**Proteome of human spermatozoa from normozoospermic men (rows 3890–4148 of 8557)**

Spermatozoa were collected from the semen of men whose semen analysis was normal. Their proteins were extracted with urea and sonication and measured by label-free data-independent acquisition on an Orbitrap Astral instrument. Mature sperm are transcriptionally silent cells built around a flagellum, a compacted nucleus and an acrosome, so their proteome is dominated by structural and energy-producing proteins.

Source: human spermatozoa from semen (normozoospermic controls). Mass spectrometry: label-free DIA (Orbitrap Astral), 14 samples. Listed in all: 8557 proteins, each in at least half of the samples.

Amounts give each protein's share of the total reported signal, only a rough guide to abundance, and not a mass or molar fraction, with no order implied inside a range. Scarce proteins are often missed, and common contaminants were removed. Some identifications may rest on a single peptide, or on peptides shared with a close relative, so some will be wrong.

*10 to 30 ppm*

- ABRACL
- ACBD3
- ACOT1
- ADAD1
- AGTRAP
- AHNAK
- AK3
- AK4
- AKR1E2
- AKT1
- AKT2
- ALDH18A1
- AMPD2
- ANKS1A
- ARMH3
- ARPIN
- ATG13
- ATG16L1
- ATL2
- ATP2C1
- ATXN7L3B
- AZU1
- B4GALT1
- BABAM1
- BCORL1
- BICD2
- BRCC3
- BROX
- CADM1
- CAPN7
- CASP8
- CCAR2
- CCDC134
- CCDC178
- CCDC6
- CCDC62
- CCDC88B
- CD14
- CDC16
- CDK11B
- CDK2
- CEP170
- CES5A
- CFAP36
- CHMP4A
- CHMP5
- CLCC1
- CLDN3
- CLUH
- COMMD2
- COMMD3
- CSAD
- CSTF3
- CTAGE8/CTAGE4
- CTNND1
- CYB5R1
- DBNL
- DDI2
- DDRGK1
- DDX21
- DDX54
- DMD
- DNAJB2
- DNAJB4
- DNAJB9
- DOCK1
- DPAGT1
- DUSP13B
- DUSP15
- DYNC2I1
- EARS2
- ECHDC1
- EIF2AK2
- EIF2AK4
- ELOVL1
- ENPP4
- ERICH3
- EVI5L
- FAM187A
- FBXO24
- FKBP3
- FMOD
- FN3KRP
- FSD1
- GAS1
- GCNT2
- GFM1
- GFM2
- GID8
- GMFG
- GNAQ
- GNPDA2
- GOSR1
- GOT1L1
- GPR107
- GULP1
- GXYLT1
- HARS2
- HELZ2
- HERC1
- HLA-H
- HR
- HSBP1
- HTT
- IFT43
- IGF2R
- IKBKB
- ILF2
- INPP5F
- INTS1
- IQSEC1
- ITLN1
- KDSR
- KHDRBS1
- KLK11
- KXD1
- LCLAT1
- LDAH
- LEMD1
- LEPROTL1
- LITAF
- LNPEP
- LTN1
- LYRM1
- MACROD1
- MAP1S
- MAP2K3
- METRN
- MEX3D
- MIX23
- MTMR6
- N4BP1
- NAA16
- NAA35
- NCBP1
- NEK1
- NPAT
- NPRL3
- NRAS
- NUDT16
- NUDT16L1
- NUDT9
- NXN
- OAF
- OLFM2
- OPTN
- PACS1
- PAK4
- PCCA
- PCID2
- PCTP
- PEF1
- PEX13
- PEX19
- PFDN5
- PGAP2
- PHLDB3
- PI4K2A
- PIGV
- PKLR
- POLDIP2
- PPCDC
- PPIP5K2
- PRELP
- PREX1
- PRSS38
- PSME3
- PSPH
- PTEN
- PTER
- PTK2B
- PTP4A2
- PTPRJ
- Q6ZSR9 Uncharacterized protein FLJ45252
- QPCT
- RAB3IP
- RAC3
- RALGAPA2
- RARS2
- RGSL1
- RHBDD3
- RHOB
- RIMBP3
- ROCK1
- RPAP1
- RPIA
- RPTOR
- RSU1
- RTL8C
- RWDD1
- SDK1
- SEC24B
- SETD3
- SFXN4
- SGSM3
- SHPK
- SIDT2
- SIK2
- SIRT3
- SLC25A25
- SLC35B4
- SLC39A2
- SLC45A3
- SLIT1
- SLK
- SMAD1
- SMCR8
- SMYD5
- SNRPB/SNRPN
- SNX4
- SOAT1
- SPG7
- SPON2
- STK38L
- STRIP1
- STXBP5
- SWAP70
- SYT5
- TACO1
- TARS2
- TBC1D13
- TBC1D16
- TBC1D20
- TBC1D31
- TCTN1
- TEX38
- TM7SF2
- TMEM135
- TMEM17
- TMUB2
- TOM1L1
- TOMM20
- TOMM40L
- TPPP2
- TPST1
- TRAFD1
- TRIM65
- TSC22D1
- TSC22D3
- TTC16
- TUBAL3
- TUBB2B
- UBE2B
- UBE4B
- USP10
- VAMP8
- VBP1
- VPS33B
- VTI1B
- VWA5A
- WDR91
- WDTC1
- WFDC13
- WWC3
- YJEFN3
- ZDHHC19
- ZNF483
- ZNRF4
- ZRANB2